Title: Mus musculus Ptprq – Phosphatidylinositol phosphatase PTPRQ

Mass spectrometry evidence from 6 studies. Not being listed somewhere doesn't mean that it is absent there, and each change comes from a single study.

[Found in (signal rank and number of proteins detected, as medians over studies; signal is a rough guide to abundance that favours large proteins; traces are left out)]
granulosa cells — #190 of 3200 (1 study)
embryonic stem cells — #3800 of 5600 (1 study)
adipose tissue — #4100 of 6500 (1 study)
podocytes — #5100 of 7400 (1 study)

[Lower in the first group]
postnatal day 15 vs day 10 [oocytes isolated from mouse ovaries]: 2.3-fold (n=6)
24 h 2D culture of primary hepatocytes vs whole liver [primary hepatocytes isolated from liver of adult male C57BL/6NTac mice and 2D-cultured vs liver of adult male C57BL/6NTac mice]: quantified only in Liver (n=8)